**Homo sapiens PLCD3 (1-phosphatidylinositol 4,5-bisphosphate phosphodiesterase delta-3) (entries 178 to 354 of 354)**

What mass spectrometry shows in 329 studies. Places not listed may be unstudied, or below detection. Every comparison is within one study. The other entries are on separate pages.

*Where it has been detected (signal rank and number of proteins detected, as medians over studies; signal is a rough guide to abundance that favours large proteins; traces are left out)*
blood outgrowth endothelial cells [#5100 of 8300 (1 study)]
KCNR cells [#5300 of 8700 (1 study)]
liver endothelial cells [#5300 of 8400 (1 study)]
brain endothelial cells [#5400 of 8500 (1 study)]
RKO cells [#5000 of 7400 (1 study)]
hTERT RPE-1 cells [#5000 of 7100 (1 study)]
BT-20 cells [#5300 of 8100 (1 study)]
A375 cells [#5600 of 9000 (1 study)]
SW1463 cells [#5500 of 8600 (1 study)]
iPSC-derived cardiomyocytes [#6300 of 11000 (1 study)]
SK-MEL-28 cells [#6300 of 11000 (1 study)]
HEK293 cells [#5500 of 8200 (7 studies, 3300 to 6100)]
MIA PaCa-2 cells [#5600 of 8600 (1 study)]
HMC3 cells [#5600 of 8200 (1 study)]
foreskin fibroblasts [#5900 of 9000 (1 study)]
HUVEC [#5900 of 8900 (2 studies, 5500 to 6300)]
LPS141 cells [#5700 of 8200 (1 study)]
lung [#6200 of 9800 (2 studies, 5000 to 7400)]
iPSC-derived dopaminergic neurons [#6000 of 8800 (1 study)]
MAST109 cells [#6000 of 8700 (1 study)]
MDA-MB-468 cells [#6800 of 11000 (1 study)]

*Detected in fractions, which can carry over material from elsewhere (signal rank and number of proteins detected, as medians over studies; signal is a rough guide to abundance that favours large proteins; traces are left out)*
A549 cells, early endosomes (Homo sapiens with Influenza A virus) [#330 of 7400 (1 study)]
spinal cord, synaptoneurosomes [#380 of 5500 (1 study)]
A549 cells, late endosomes (Homo sapiens with Influenza A virus) [#440 of 7200 (1 study)]
ARPE-19 cells, early endosomes [#430 of 2600 (1 study)]
SW480 cells, extracellular vesicles [#390 of 2000 (1 study)]
iPSC-derived astrocytes, extracellular vesicles [#580 of 3600 (1 study)]
angular gyrus, sarkosyl-insoluble fraction [#860 of 7500 (1 study)]
iPSC-derived astrocytes, extracellular vesicles (Homo sapiens with JC polyomavirus) [#790 of 3600 (1 study)]
trophectoderm stem cells, extracellular vesicles [#650 of 2300 (1 study)]
HCT116 cells, membranes [#920 of 3800 (1 study)]
U2OS cells, mitochondrial membranes [#950 of 3600 (1 study)]
HEK293T cells, extracellular vesicles [#1100 of 4200 (1 study)]
LAPC-4 cells, extracellular vesicles [#1400 of 5600 (1 study)]
glioblastoma cells, mitochondria-associated membranes [#1800 of 7500 (1 study)]

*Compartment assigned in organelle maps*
plasma membrane [U2OS cells, HFFF2 cells, NCI-H322 cells, HEK293 cells, SGBS preadipocytes, CFBE41o- cells, A549 cells]
cytoplasm [MRC-5 cells, fibroblasts]

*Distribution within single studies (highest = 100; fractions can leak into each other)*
biliary tract cancer cell lines 100, ovary cancer cell lines 50, stomach cancer cell lines 45, pancreas cancer cell lines 37, down to haematopoietic and lymphoid cancer cell lines 13
HCC1937 cells 100, SK-BR-3 cells 85, MCF7 cells 62, LCC2 cells 47, down to HCC70 cells 42
T47D cells 100, BT-20 cells 98, HCC1143 cells 81, CAL-51 cells 73, down to SUM149PT cells 58
HCC1937 cells 100, SUM185PE cells 58, MDA-MB-231 cells 51, MDA-MB-468 cells 39, down to HCC1599 cells 31
HT-29 cells 100, RKO cells 36, induced pluripotent stem cells 25
ALL-PO cells 100, PEER cells 96, Jurkat cells 96, REH cells 85, down to COG-LL-319h cells 19
Caco-2 cells membranes 100, PNT2 cells membranes 40, SK-BR-3 cells membranes 26
fractions of trophectoderm stem cells: extracellular vesicles 100
adipocytes 100, white adipose tissue 46, stromal vascular fraction 22
PLC/PRF/5 cells 100, HuH-1 cells 56, SNU-387 cells 50, HepG2 cells 46, down to Huh7 cells 3
MCF7 cells 100, A431 cells 54, LPS141 cells 31, NCI-H1975 cells 30, down to K562 cells 13
PLC/PRF/5 cells 100, HuH-1 cells 56, SNU-387 cells 49, HepG2 cells 46, down to Huh7 cells 3

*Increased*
cisplatin vs dimethylformamide vehicle — human A549 lung carcinoma cells — 1.6-fold (n=5)
osteogenic induction for 14 days vs growth medium (day 0), mock control cells — human ASC/TERT1 adipose-derived mesenchymal stem cells carrying an empty vector — quantified only in mock day 14 (n=3)
adipogenic differentiation (14 days) vs undifferentiated — human bone marrow-derived mesenchymal stromal cells expanded in culture — 2.2-fold (n=5)
cortical organoids (BrainPhys medium) vs undifferentiated iPSCs — 10-week cortical organoids differentiated from human induced pluripotent stem cells vs human induced pluripotent stem cells (UCLiOO017-A-1 line) — quantified only in BrainPhys organoid (n=3)
FBL knockdown vs scrambled control, 48 h — cultured human cells — 1.4-fold (n=3)
FBL knockdown vs scrambled control, 96 h — cultured human cells — 1.8-fold (n=3)
STM METTL3 inhibitor vs DMSO — cultured human cells — 1.4-fold (n=4)
60 days of differentiation vs undifferentiated stem cells — human neocortex-derived neuroepithelial stem cell cultures — 2.7-fold (n=3)
90 days of differentiation vs undifferentiated stem cells — human neocortex-derived neuroepithelial stem cell cultures — 3.1-fold (n=3)
120 days of differentiation vs undifferentiated stem cells — human neocortex-derived neuroepithelial stem cell cultures — 7.1-fold (n=2)
neoplastic parenchyma vs histologically healthy acinar parenchyma — microdissected parenchymal regions of pancreas from pancreatic ductal adenocarcinoma patients — 3.5-fold (n=9)
Alzheimer's disease (Braak 4-6) vs non-demented controls (Braak 0-3) — frontal cortex tissue homogenates from human donors — 1.6-fold (n=30)
YRDC knockdown vs control knockdown, both in high threonine medium — human GSC456 glioblastoma stem cells — 1.3-fold (n=4)
gefitinib-resistant HCC827/GR vs parental HCC827 — human HCC827 lung adenocarcinoma cells — 4.7-fold (n=3)
TSPAN2 overexpression vs CD63 overexpression — extracellular vesicles from human HEK-293T cells — 2.2-fold (n=3)
PHD2 and GSTP1 double knockout vs control — human HT29 colorectal cancer cells — 1.9-fold (n=3)
replicative senescent vs proliferative, both ATP-supplemented — NP-40-insoluble fraction of human IMR90 lung fibroblasts — 1.5-fold (n=4)
serum starvation (0.01% FBS, 1 day) vs complete medium — proliferative early-passage human IMR90 lung fibroblasts — 2.3-fold (n=3)
induced hepatocytes vs iPSCs, both control — induced hepatocytes differentiated from human iPSCs in culture vs human induced pluripotent stem cells — 2.7-fold (n=5)
day 2 vs day 0 of neuronal differentiation — H9 human embryonic stem cells differentiating into induced neurons by NGN2 induction — 2.4-fold (n=2)
day 4 vs day 0 of neuronal differentiation — H9 human embryonic stem cells differentiating into induced neurons by NGN2 induction — 2.3-fold (n=2)
day 6 vs day 0 of neuronal differentiation — H9 human embryonic stem cells differentiating into induced neurons by NGN2 induction — 1.7-fold (n=2)
day 8 vs day 0 of neuronal differentiation — H9 human embryonic stem cells differentiating into induced neurons by NGN2 induction — 1.5-fold (n=2); this study has 2 more such comparisons
day 14 of neuronal induction vs undifferentiated iPSCs — human iPSC-derived cells carrying doxycycline-inducible NGN2, cultured feeder-free — 1.7-fold (n=3)
day 60 vs day 5 of maturation, wild type — human iPSC-derived cardiomyocytes — 5.9-fold (n=3)
day 17 of differentiation vs day 0 — human induced pluripotent stem cells differentiated into keratinocytes in culture — 3.6-fold (n=5)
day 3 of neuronal differentiation vs undifferentiated iPSCs — human KOLF2.1J iPSCs differentiated into neurons in culture — 1.6-fold (n=5)
day 7 of differentiation vs day 0 iPSCs — human Ff-I01 iPSCs differentiated into hepatocyte-like cells in 2D culture — 2.3-fold (n=3)
day 9 of differentiation vs day 0 iPSCs — human Ff-I01 iPSCs differentiated into hepatocyte-like cells in 2D culture — 2.3-fold (n=3)
day 11 of differentiation vs day 0 iPSCs — human Ff-I01 iPSCs differentiated into hepatocyte-like cells in 2D culture — 3.4-fold (n=3)
day 13 of differentiation vs day 0 iPSCs — human Ff-I01 iPSCs differentiated into hepatocyte-like cells in 2D culture — 5.4-fold (n=3); this study has 2 more such comparisons
apical-out suspension culture vs Matrigel culture, both in differentiation medium for 6 days — human jejunal enteroids derived from adult stem cells — 1.6-fold (n=4)
chronic BRAF-inhibitor resistant vs parental, both DMSO-treated — human K029A melanoma cells — 2.6-fold (n=3)
differentiation day 2 (48 h) vs proliferating myoblasts (day -1) — immortalized human KM155C25 skeletal muscle satellite cells — 1.4-fold (n=3)
differentiation day 3 (72 h) vs proliferating myoblasts (day -1) — immortalized human KM155C25 skeletal muscle satellite cells — 1.4-fold (n=3)
differentiation day 4 (96 h) vs proliferating myoblasts (day -1) — immortalized human KM155C25 skeletal muscle satellite cells — 1.5-fold (n=3)
MALAT1 knockdown vs negative control — human LM3 hepatocellular carcinoma cells — 1.6-fold (n=3)
palbociclib (7 days) vs DMSO, in serum-containing medium — human MDA-MB-231 breast cancer cells — 1.5-fold (n=2)
palbociclib (7 days) vs DMSO, serum-free medium for the last 24 h — human MDA-MB-231 breast cancer cells — 1.4-fold (n=3)
radioresistant vs parental (radiosensitive) — human MDA-MB-231 triple-negative breast cancer cells — 2.9-fold (n=3)
RMC-7977 (168 h) vs DMSO — human PANC-1 pancreatic cancer cells — 1.8-fold (n=3)
5 uM brequinar (24 h) vs DMSO — human PaTu-8988T pancreatic cancer cells — 1.4-fold (n=3)
β-boswellic acid (50 µM, 48 h) vs untreated — human PC-3 prostate cancer cells — 1.6-fold (n=3)
day 3 vs day 0 of neuronal induction, 2D culture — human ReNcell neural stem cells differentiated into neurons — 2.1-fold (n=2)
day 8 vs day 0 of neuronal induction, 2D culture — human ReNcell neural stem cells differentiated into neurons — 2.9-fold (n=2)
day 18 vs day 0 of neuronal induction, 2D culture — human ReNcell neural stem cells differentiated into neurons — 3.2-fold (n=2)
day 3 vs day 0 of neuronal induction, 3D culture — human ReNcell neural stem cells differentiated into neurons — 1.8-fold (n=2); this study has 2 more such comparisons
CTCF degradation by IAA (24 h) vs untreated — human SEM B-cell acute lymphoblastic leukemia cells carrying an auxin-inducible degron on CTCF — 1.4-fold (n=3)
CTCF degradation by IAA (48 h) vs untreated — human SEM B-cell acute lymphoblastic leukemia cells carrying an auxin-inducible degron on CTCF — 1.7-fold (n=3)
abrocitinib 4 weeks vs before treatment, lesional skin — skin tape strips from adults with moderate-to-severe atopic dermatitis, abrocitinib arm — 1.9-fold (n=11)
SW620 vs SW480 cells — human SW620 colorectal adenocarcinoma cells vs human SW480 colorectal adenocarcinoma cells — 1.9-fold (n=3)
semantic dementia vs non-demented controls — laser-microdissected grey matter of temporal cortex from human post-mortem brain — 2.8-fold (n=22)
early-onset Alzheimer's disease vs age-matched cognitively unimpaired younger controls — post-mortem middle temporal lobe grey matter from human donors — 1.6-fold (n=11)
late-onset Alzheimer's disease vs age-matched cognitively unimpaired older controls — post-mortem middle temporal lobe grey matter from human donors — 1.6-fold (n=31)
2% DMSO vs N2B27 medium without DMSO — human naive pluripotent stem cells differentiated in 2D culture toward trophectoderm — 1.5-fold
Nutlin-3a (24 h) vs DMSO, in RFX7 knock-out cells — human U2OS osteosarcoma cells — 1.6-fold (n=10)
aging vs control — human WI-38 fibroblast cells — 2.2-fold

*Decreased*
22Rv1 prostate cancer cells vs benign RWPE-1 cells, both in MEM — human 22Rv1 prostate cancer cells vs human RWPE-1 benign prostate epithelial cells — 5.6-fold (n=3)
adrenocortical tumour vs normal adrenal tissue — adrenal gland tissue from children — 1.6-fold (n=32)
triple-negative breast tumor vs matched adjacent non-tumor tissue — surgically resected breast tissue from patients with triple-negative breast cancer — 2-fold (n=9)
colon tumour vs non-tumour mucosa — extracellular vesicles isolated from the interstitium of human colon tissue — 2-fold (n=10)
colorectal cancer tumor vs adjacent normal tissue — colon tissue from colorectal cancer patients — 1.5-fold (n=45)
Plasmax vs DMEM culture medium — human CRL-1620 brain cancer cells — 2.5-fold (n=3)
covalent PIN1 inhibitor CL41 vs DMSO — cultured human cells — 1.3-fold (n=2)
covalent PIN1 inhibitor CL71 vs DMSO — cultured human cells — 1.3-fold (n=2)
chronic heat stress 39 °C for 1 day vs 37 °C, wild type — human HEK293T cells — 1.9-fold (n=3)
chronic heat stress 39 °C for 4 days vs 37 °C, wild type — human HEK293T cells — 2-fold (n=3)
chronic heat stress 39 °C for 1 day vs 37 °C, Hsp90α knockout — human HEK293T cells — 1.9-fold (n=3)
chronic heat stress 39 °C for 4 days vs 37 °C, Hsp90α knockout — human HEK293T cells — 1.7-fold (n=3)
chronic heat stress 39 °C for 1 day vs 37 °C, Hsp90β knockout — human HEK293T cells — 1.6-fold (n=3)
TSPAN3 overexpression vs CD63 overexpression — extracellular vesicles from human HEK-293T cells — 2-fold (n=3)
HCMV infection (72 h) vs mock, in wild-type cells — human HFF-1 foreskin fibroblasts — 1.7-fold (n=4)
HCMV infection (48 h) vs mock, in ZAP knockout cells — human HFF-1 foreskin fibroblasts — 1.6-fold (n=4)
HCMV infection (72 h) vs mock, in ZAP knockout cells — human HFF-1 foreskin fibroblasts — 1.9-fold (n=4)
iPSC 201B7 vs parental dermal fibroblasts — human induced pluripotent stem cells 201B7 vs human dermal fibroblasts HDF1388 in culture — 11-fold (n=3)
JC polyomavirus infection (day 14) vs mock infection — small extracellular vesicles from the supernatant of human iPSC-derived astrocytes — 1.9-fold (n=4)
JC polyomavirus infection (day 21) vs mock infection — small extracellular vesicles from the supernatant of human iPSC-derived astrocytes — 2.5-fold (n=4)
JC polyomavirus infection (day 28) vs mock infection — small extracellular vesicles from the supernatant of human iPSC-derived astrocytes — 2.9-fold (n=4)
TNFα and IL-1β stimulation (14 days) vs unstimulated — small extracellular vesicles from the supernatant of human iPSC-derived astrocytes — 2.2-fold (n=5)
day 14 of neuronal differentiation vs undifferentiated iPSCs — human KOLF2.1J iPSCs differentiated into neurons in culture — 1.7-fold (n=5)
erdafitinib-resistant vs parental — human JMSU1 bladder cancer cells — 2-fold (n=3)
50 µM forskolin (24 h) vs ethanol solvent control — human KGN granulosa tumor cells — 2-fold (n=3)
LNCaP prostate cancer cells vs benign RWPE-1 cells, both in MEM — human LNCaP prostate cancer cells vs human RWPE-1 benign prostate epithelial cells — 8.5-fold (n=3)
large cell neuroendocrine carcinoma vs adenocarcinoma — early-stage non-small cell lung cancer tumours — 1.3-fold (n=10)
long-term estrogen-deprived (LTED) vs parental, both serum-starved and unstimulated — human MCF7 breast cancer cells — 22-fold (n=3)
tamoxifen-resistant (TAMR) vs parental, both serum-starved and unstimulated — human MCF7 breast cancer cells — quantified only in parental 0 min (n=3)
long-term estrogen-deprived (LTED) cells in their own estrogen-free medium vs parental cells in normal medium — human MCF7 breast cancer cells — 4.9-fold (n=3)
tamoxifen-resistant (TAMR) cells with 4-hydroxytamoxifen vs parental cells in normal medium — human MCF7 breast cancer cells — 6.1-fold (n=3)
long-term estrogen deprivation vs parental regular medium — human MCF7 breast cancer cells — 7.3-fold (n=3)
long-term zinc treatment vs untreated — human PC-3 prostate cancer cells — quantified only in PC-3 control (n=3)
PC3 prostate cancer cells vs benign RWPE-1 cells, both in MEM — human PC3 prostate cancer cells vs human RWPE-1 benign prostate epithelial cells — 1.7-fold (n=3)
500 nM decitabine vs untreated — human SKOV3-IP1 ovarian cancer cells — 1.8-fold (n=3)
10 µM ALGERNON (72 h) vs untreated — human U251 glioblastoma cells — 1.7-fold (n=3)
DYRK1A knockdown (doxycycline 72 h) vs same cells without doxycycline — human U251 glioblastoma cells carrying doxycycline-inducible shRNA — 1.5-fold (n=3)
temozolomide for 21 days vs untreated — human U251 glioblastoma cells under continuous temozolomide treatment — 1.8-fold (n=5)

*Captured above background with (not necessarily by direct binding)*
StcE E447D pull-down vs unenriched lysate — StcE E447D mucin pull-downs from human Capan-2 pancreatic cancer cell lysate vs human Capan-2 pancreatic cancer cell lysate — 14-fold (n=3)
tcDNA TSB-T3 pull-down vs beads alone — streptavidin bead pull-downs from lysates of differentiated human KM571 muscle cells — quantified only in tcDNA TSB-T3 (n=3)
with hydroxylamine vs without hydroxylamine — acyl-biotin exchange pull-downs from human HEK293T cells — quantified only in with hydroxylamine (n=2)
YFP-PML pull-down vs wild-type control pull-down, both untreated — anti-GFP nanobody pull-downs from nuclear extracts of human U2OS cells — 4.7-fold (n=4)
YFP-PML pull-down vs wild-type control pull-down, both treated with 1 uM arsenic for 2 h — anti-GFP nanobody pull-downs from nuclear extracts of human U2OS cells — 9.7-fold (n=4)

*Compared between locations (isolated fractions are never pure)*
primary adipocytes vs stromal vascular fraction — Homo sapiens — 4.7-fold higher (n=7)
density fraction 4 (endo-lysosomal-enriched EVs) vs fraction 1 (plasma membrane-enriched EVs) — extracellular vesicles isolated by density gradient from postmortem brain tissue of individuals with Alzheimer's disease — 6-fold higher (n=8)
density fraction 8 vs fraction 1 — extracellular vesicles isolated by density gradient from postmortem brain tissue of individuals with Alzheimer's disease — 4-fold higher (n=5)
heavy EVs vs small EVs — conditioned medium of human DiFi colorectal cancer cells grown in a 3D hollow-fiber bioreactor — 9.8-fold lower (n=4)
non-vesicular fraction vs small EVs — conditioned medium of human DiFi colorectal cancer cells grown in a 3D hollow-fiber bioreactor — quantified only in Small EVs (n=4)
nuclear vs cytoplasmic fraction, mock-infected — Homo sapiens foreskin fibroblasts — 6.3-fold higher (n=3)
HCT116 vs HCT15 cells, both with BSA vehicle — Homo sapiens — 1.8-fold higher (n=6)
HT-29 cells vs iPSCs — Homo sapiens — 3.7-fold higher (n=3)
KURAMOCHI vs OVSAHO cells — Homo sapiens — 2.9-fold lower (n=6)
small extracellular vesicles vs cell lysate — human SW620 colorectal cancer cells — quantified only in SW620 sEV (n=3)
large extracellular vesicles vs cell lysate — human SW620 colorectal cancer cells — quantified only in SW620 lEV (n=3)
small membrane-bound remnants vs cell lysate — human SW620 colorectal cancer cells — quantified only in SW620 sMB-R (n=3)
fibroblast-like synoviocytes vs mesenchymal stromal cells — Homo sapiens — 4-fold higher (n=5)
extracellular vesicles vs whole cell lysate — Homo sapiens trophectoderm stem cells — quantified only in EVs (n=6)

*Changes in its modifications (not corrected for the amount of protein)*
S105 phosphorylation (Q8N3E9): long-term estrogen-deprived (LTED) vs parental, both serum-starved and unstimulated — human MCF7 breast cancer cells — 9-fold lower (n=3)
S105 phosphorylation (Q8N3E9): tamoxifen-resistant (TAMR) vs parental, both serum-starved and unstimulated — human MCF7 breast cancer cells — 5.1-fold lower (n=3)
S105 phosphorylation (Q8N3E9): cisplatin for 24 h vs untreated, V5 control cells — human OVCAR5 ovarian cancer cells — 3.9-fold lower (n=4)
S105 phosphorylation (Q8N3E9): DYRK1B-SFB overexpression (doxycycline, 36 h) vs DYRK1B control line — human RPE1 epithelial cells — 1.4-fold higher (n=2)
S105 phosphorylation (Q8N3E9): DYRK1A(WT)-SFB overexpression vs parental — human RPE-1 retinal pigment epithelial cells — 1.6-fold higher (n=4)
S105 phosphorylation (Q8N3E9): kinase-dead DYRK1A(K188R)-SFB vs wild-type DYRK1A-SFB overexpression — human RPE-1 retinal pigment epithelial cells — 1.9-fold lower (n=4)
S496 phosphorylation (Q8N3E9): long-term estrogen-deprived (LTED) vs parental, both serum-starved and unstimulated — human MCF7 breast cancer cells — 12-fold lower (n=3)
S496 phosphorylation (Q8N3E9): tamoxifen-resistant (TAMR) vs parental, both serum-starved and unstimulated — human MCF7 breast cancer cells — 8.3-fold lower (n=3)
S496 phosphorylation (Q8N3E9): DYRK1A(WT)-SFB overexpression vs parental — human RPE-1 retinal pigment epithelial cells — 1.8-fold higher (n=4)
S496 phosphorylation (Q8N3E9): kinase-dead DYRK1A(K188R)-SFB vs wild-type DYRK1A-SFB overexpression — human RPE-1 retinal pigment epithelial cells — 1.6-fold lower (n=4)
S496 phosphorylation (Q8N3E9): LB-100 (4 µM, 12 h) vs untreated — human SW-480 colorectal adenocarcinoma cells — 1.5-fold lower (n=4)
S496 phosphorylation (Q8N3E9): 10 µM ALGERNON (72 h) vs untreated — human U251 glioblastoma cells — 1.5-fold lower (n=4)
T37 phosphorylation (Q8N3E9): 10% serum (10 min) vs untreated — human ML-1 cells — 1.5-fold lower (n=4)
T37 phosphorylation (Q8N3E9): MRTX1257 (72 h) vs DMSO — human SW837 colorectal cancer cells — 1.5-fold higher (n=4)